**Bos taurus NLR family pyrin domain containing 13 (NLRP13)**

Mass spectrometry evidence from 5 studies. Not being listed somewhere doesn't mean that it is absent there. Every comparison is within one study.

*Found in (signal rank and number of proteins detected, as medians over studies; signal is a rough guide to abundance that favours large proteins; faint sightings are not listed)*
  embryo	rank 30 of 1700 (1 study)
  8-12 cell embryo	rank 30 of 1600 (1 study)
  4-6 cell embryo	rank 34 of 1600 (1 study)
  oocytes	rank 140 of 700 (2 studies, 65 to 210)
  blastocyst	rank 270 of 2200 (2 studies, 67 to 470)